Ras-related protein RABG2 (RABG2), Arabidopsis thaliana

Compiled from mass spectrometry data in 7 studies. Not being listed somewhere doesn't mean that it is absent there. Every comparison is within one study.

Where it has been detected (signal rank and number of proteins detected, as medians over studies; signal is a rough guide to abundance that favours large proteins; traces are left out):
- leaf	#1500 of 4300 (1 study)
- seedling	#3100 of 5000 (1 study)
- root	#3700 of 7100 (2 studies, 3400 to 4100)

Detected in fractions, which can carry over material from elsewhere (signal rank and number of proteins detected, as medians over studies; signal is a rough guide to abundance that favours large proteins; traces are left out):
- root, plasma membrane	#1200 of 4800 (1 study)

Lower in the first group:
- leaves of mature rosette of Arabidopsis thaliana; ciaf1-1 mutant vs wild type Col-0: 1.3× (n=2)
- whole seedlings of Arabidopsis thaliana Col-0 grown 3 days in the dark; 48 h white light vs 0 h (etiolated): 2.4× (n=3)
- whole seedlings of Arabidopsis thaliana Col-0 grown 3 days in the dark; 72 h white light vs 0 h (etiolated): 3.1× (n=3)

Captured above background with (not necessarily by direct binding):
- streptavidin pull-downs from roots of Arabidopsis thaliana seedlings fed biotin; CASP1-TurboID vs plasma membrane TurboID (SYP122): quantified only in CASP1-TurboID (n=3)